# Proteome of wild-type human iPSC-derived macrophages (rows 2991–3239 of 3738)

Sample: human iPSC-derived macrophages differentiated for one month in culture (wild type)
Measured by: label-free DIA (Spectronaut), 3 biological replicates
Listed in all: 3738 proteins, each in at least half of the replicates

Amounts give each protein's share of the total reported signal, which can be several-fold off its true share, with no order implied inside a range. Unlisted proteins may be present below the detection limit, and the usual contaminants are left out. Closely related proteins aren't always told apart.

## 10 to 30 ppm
AAAS Aladin
AAMP Angio-associated migratory cell protein
ABHD6 Monoacylglycerol lipase ABHD6
ACTL6A Actin-like protein 6A
ADA Adenosine deaminase
ALCAM CD166 antigen
ALOX5 Polyunsaturated fatty acid 5-lipoxygenase
ANO10 Anoctamin-10
ANO6 Anoctamin-6
ARHGAP45 Rho GTPase-activating protein 45
ARL15 ADP-ribosylation factor-like protein 15
ARMC9 LisH domain-containing protein ARMC9
ATAD3B ATPase family AAA domain-containing protein 3B
ATG4B Cysteine protease ATG4B
ATP2C1 Calcium-transporting ATPase type 2C member 1
BCAT2 Branched-chain-amino-acid aminotransferase, mitochondrial
BIN2 Bridging integrator 2
BLMH Bleomycin hydrolase
BLOC1S5 Biogenesis of lysosome-related organelles complex 1 subunit 5
BPNT2 Golgi-resident adenosine 3',5'-bisphosphate 3'-phosphatase
BRIX1 Ribosome biogenesis protein BRX1 homolog
CARD9 Caspase recruitment domain-containing protein 9
CD2AP CD2-associated protein
CDC40 Pre-mRNA-processing factor 17
CDKN2AIP CDKN2A-interacting protein
CHCHD6 MICOS complex subunit MIC25
CHUK Inhibitor of nuclear factor kappa-B kinase subunit alpha
CLIC6 Chloride intracellular channel protein 6
CLIP2 CAP-Gly domain-containing linker protein 2
CMC1 COX assembly mitochondrial protein homolog
CNOT1 CCR4-NOT transcription complex subunit 1
CNOT9 CCR4-NOT transcription complex subunit 9
COA4 Cytochrome c oxidase assembly factor 4 homolog, mitochondrial
COG2 Conserved oligomeric Golgi complex subunit 2
COG5 Conserved oligomeric Golgi complex subunit 5
COQ8A Atypical kinase COQ8A, mitochondrial
CPD Carboxypeptidase D
CPSF1 Cleavage and polyadenylation specificity factor subunit 1
CPSF7 Cleavage and polyadenylation specificity factor subunit 7
CREB1 Cyclic AMP-responsive element-binding protein 1
CSTF1 Cleavage stimulation factor subunit 1
CTPS1 CTP synthase 1
DCTD Deoxycytidylate deaminase
DENND3 DENN domain-containing protein 3
DFFA DNA fragmentation factor subunit alpha
DHODH Dihydroorotate dehydrogenase (quinone), mitochondrial
DHX30 ATP-dependent RNA helicase DHX30
DIAPH2 Protein diaphanous homolog 2
DNAJB2 DnaJ homolog subfamily B member 2
DOCK1 Dedicator of cytokinesis protein 1
DOCK4 Dedicator of cytokinesis protein 4
DOCK9 Dedicator of cytokinesis protein 9
DOK1 Docking protein 1
DYNLT1 Dynein light chain Tctex-type 1
EBNA1BP2 Probable rRNA-processing protein EBP2
ECM1 Extracellular matrix protein 1
EFR3A Protein EFR3 homolog A
ELP3 Elongator complex protein 3
EPN1 Epsin-1
EPN2 Epsin-2
ERGIC3 Endoplasmic reticulum-Golgi intermediate compartment protein 3
EXOSC2 Exosome complex component RRP4
EXOSC6 Exosome complex component MTR3
FAF1 FAS-associated factor 1
FAM114A2 Protein FAM114A2
FAM177A1 Protein FAM177A1
FAM50A Protein FAM50A
FBXO22 F-box only protein 22
FCSK L-fucose kinase
FES Tyrosine-protein kinase Fes/Fps
FIP1L1 Pre-mRNA 3'-end-processing factor FIP1
FKBP5 Peptidyl-prolyl cis-trans isomerase FKBP5
FKBP9 Peptidyl-prolyl cis-trans isomerase FKBP9
FLCN Folliculin
FLYWCH2 FLYWCH family member 2
FOCAD Focadhesin
FXN Frataxin, mitochondrial
FXR1 RNA-binding protein FXR1
G3BP2 Ras GTPase-activating protein-binding protein 2
GALNT1 Polypeptide N-acetylgalactosaminyltransferase 1
GAS7 Growth arrest-specific protein 7
GCC2 GRIP and coiled-coil domain-containing protein 2
GGA2 ADP-ribosylation factor-binding protein GGA2
GGCX Vitamin K-dependent gamma-carboxylase
GGH Gamma-glutamyl hydrolase
GLIPR1 Glioma pathogenesis-related protein 1
GNL3 Guanine nucleotide-binding protein-like 3
GNPDA2 Glucosamine-6-phosphate deaminase 2
GOSR1 Golgi SNAP receptor complex member 1
GPAA1 GPI-anchor transamidase component GPAA1
GPHN Gephyrin
GRWD1 Glutamate-rich WD repeat-containing protein 1
GSDMD Gasdermin-D
GSK3A Glycogen synthase kinase-3 alpha
GTF2E1 General transcription factor IIE subunit 1
HDAC2 Histone deacetylase 2
HDDC2 5'-deoxynucleotidase HDDC2
HPS6 BLOC-2 complex member HPS6
IBA57 Iron-sulfur cluster assembly factor IBA57, mitochondrial
IK Protein Red
ILKAP Integrin-linked kinase-associated serine/threonine phosphatase 2C
IRAK4 Interleukin-1 receptor-associated kinase 4
ITCH E3 ubiquitin-protein ligase Itchy homolog
ITPA Inosine triphosphate pyrophosphatase
ITPKB Inositol-trisphosphate 3-kinase B
JAGN1 Protein jagunal homolog 1
KIF1B Kinesin-like protein KIF1B
KPNA2 Importin subunit alpha-1
L2HGDH L-2-hydroxyglutarate dehydrogenase, mitochondrial
LAIR1 Leukocyte-associated immunoglobulin-like receptor 1
LGALSL Galectin-related protein
LIMS3/LIMS4 LIM and senescent cell antigen-like-containing domain protein 3
LSM14A Protein LSM14 homolog A
LSM2 U6 snRNA-associated Sm-like protein LSm2
MAN2C1 Alpha-mannosidase 2C1
MAPKAPK3 MAP kinase-activated protein kinase 3
MEMO1 Protein MEMO1
METTL13 eEF1A lysine and N-terminal methyltransferase
MIEF1 Mitochondrial dynamics protein MIEF1
MOB3A MOB kinase activator 3A
MON2 Protein MON2 homolog
MRPL39 Large ribosomal subunit protein mL39
MRPL40 Large ribosomal subunit protein mL40
MRPL48 Large ribosomal subunit protein mL48
MRPS9 Small ribosomal subunit protein uS9m
MRTO4 mRNA turnover protein 4 homolog
MTREX Exosome RNA helicase MTR4
MUC2 Mucin-2
NAA50 N-alpha-acetyltransferase 50
NAAA N-acylethanolamine-hydrolyzing acid amidase
NACC1 Nucleus accumbens-associated protein 1
NASP Nuclear autoantigenic sperm protein
NAXD ATP-dependent (S)-NAD(P)H-hydrate dehydratase
NCBP1 Nuclear cap-binding protein subunit 1
NCOA5 Nuclear receptor coactivator 5
NDUFAF5 Arginine-hydroxylase NDUFAF5, mitochondrial
NDUFAF7 Protein arginine methyltransferase NDUFAF7, mitochondrial
NECTIN2 Nectin-2
NHLRC2 NHL repeat-containing protein 2
NHP2 H/ACA ribonucleoprotein complex subunit 2
NMNAT1 Nicotinamide/nicotinic acid mononucleotide adenylyltransferase 1
NOP10 H/ACA ribonucleoprotein complex subunit 3
NRP2 Neuropilin-2
NUCB2 Nucleobindin-2
NUDCD1 NudC domain-containing protein 1
NUDCD3 NudC domain-containing protein 3
NUDT9 ADP-ribose pyrophosphatase, mitochondrial
NUP133 Nuclear pore complex protein Nup133
NUP188 Nucleoporin NUP188
NUP35 Nucleoporin NUP35
OPTN Optineurin
OS9 Protein OS-9
OXCT1 Succinyl-CoA:3-ketoacid coenzyme A transferase 1, mitochondrial
PARP14 Protein mono-ADP-ribosyltransferase PARP14
PARP9 Protein mono-ADP-ribosyltransferase PARP9
PAXX Protein PAXX
PCNP PEST proteolytic signal-containing nuclear protein
PDCL3 Phosducin-like protein 3
PDPK1 3-phosphoinositide-dependent protein kinase 1
PDXP Chronophin
PES1 Pescadillo homolog
PIK3C3 Phosphatidylinositol 3-kinase catalytic subunit type 3
PIK3R1 Phosphatidylinositol 3-kinase regulatory subunit alpha
PIN4 Peptidyl-prolyl cis-trans isomerase NIMA-interacting 4
PIP5K1A Phosphatidylinositol 4-phosphate 5-kinase type-1 alpha
PLEKHF2 Pleckstrin homology domain-containing family F member 2
PML Protein PML
PODXL Podocalyxin
POGLUT1 Protein O-glucosyltransferase 1
POLDIP3 Polymerase delta-interacting protein 3
POLR2A DNA-directed RNA polymerase II subunit RPB1
POLR2C DNA-directed RNA polymerase II subunit RPB3
POLR2E DNA-directed RNA polymerases I, II, and III subunit RPABC1
PPIG Peptidyl-prolyl cis-trans isomerase G
PPP1R12C Protein phosphatase 1 regulatory subunit 12C
PPP2R5A Serine/threonine-protein phosphatase 2A 56 kDa regulatory subunit alpha isoform
PPP6R1 Serine/threonine-protein phosphatase 6 regulatory subunit 1
PRNP Major prion protein
PRPF4 U4/U6 small nuclear ribonucleoprotein Prp4
PRPF40A Pre-mRNA-processing factor 40 homolog A
PSMG2 Proteasome assembly chaperone 2
PSTPIP2 Proline-serine-threonine phosphatase-interacting protein 2
PTP4A1 Protein tyrosine phosphatase type IVA 1
PTPRJ Receptor-type tyrosine-protein phosphatase eta
RAB24 Ras-related protein Rab-24
RAB6C Ras-related protein Rab-6C
RABL6 Rab-like protein 6
RALGAPB Ral GTPase-activating protein subunit beta
RBM17 Splicing factor 45
RGS19 Regulator of G-protein signaling 19
RIDA 2-iminobutanoate/2-iminopropanoate deaminase
RNF114 E3 ubiquitin-protein ligase RNF114
RNF14 E3 ubiquitin-protein ligase RNF14
RPA2 Replication protein A 32 kDa subunit
RPAP3 RNA polymerase II-associated protein 3
RPTOR Regulatory-associated protein of mTOR
RUFY2 RUN and FYVE domain-containing protein 2
RWDD1 RWD domain-containing protein 1
SCAMP1 Secretory carrier-associated membrane protein 1
SCYL2 SCY1-like protein 2
SDF2 Stromal cell-derived factor 2
SEC16A Protein transport protein Sec16A
SHC1 SHC-transforming protein 1
SLAIN2 SLAIN motif-containing protein 2
SLC12A7 Solute carrier family 12 member 7
SLC29A1 Equilibrative nucleoside transporter 1
SLC33A1 Acetyl-coenzyme A transporter 1
SP100 Nuclear autoantigen Sp-100
SPECC1 Cytospin-B
SRPK2 SRSF protein kinase 2
SSU72 RNA polymerase II subunit A C-terminal domain phosphatase SSU72
STK3 Serine/threonine-protein kinase 3
STRN3 Striatin-3
STX5 Syntaxin-5
SUPT16H FACT complex subunit SPT16
TBC1D23 TBC1 domain family member 23
TBC1D4 TBC1 domain family member 4
TCOF1 Treacle protein
TFAM Transcription factor A, mitochondrial
TKFC Triokinase/FMN cyclase
TLE3 Transducin-like enhancer protein 3
TMEM106B Transmembrane protein 106B
TMEM30A Cell cycle control protein 50A
TOMM34 Mitochondrial import receptor subunit TOM34
TRAPPC4 Trafficking protein particle complex subunit 4
TRIM56 E3 ubiquitin-protein ligase TRIM56
TRMT2A tRNA (uracil-5-)-methyltransferase homolog A
TUBGCP2 Gamma-tubulin complex component 2
UBA3 NEDD8-activating enzyme E1 catalytic subunit
UBA5 Ubiquitin-like modifier-activating enzyme 5
UBAP2 Ubiquitin-associated protein 2
UBQLN4 Ubiquilin-4
UBXN1 UBX domain-containing protein 1
UNC13D Protein unc-13 homolog D
USP10 Ubiquitin carboxyl-terminal hydrolase 10
USP39 Ubiquitin carboxyl-terminal hydrolase 39
USP47 Ubiquitin carboxyl-terminal hydrolase 47
USP7 Ubiquitin carboxyl-terminal hydrolase 7
VPS41 Vacuolar protein sorting-associated protein 41 homolog
VTI1A Vesicle transport through interaction with t-SNAREs homolog 1A
WDR13 WD repeat-containing protein 13
WDR43 WD repeat-containing protein 43
WDR45B WD repeat domain phosphoinositide-interacting protein 3
WDR82 WD repeat-containing protein 82
WNK1 Serine/threonine-protein kinase WNK1
ZFYVE26 Zinc finger FYVE domain-containing protein 26
ZNF326 DBIRD complex subunit ZNF326
ZW10 Centromere/kinetochore protein zw10 homolog
ZZEF1 Zinc finger ZZ-type and EF-hand domain-containing protein 1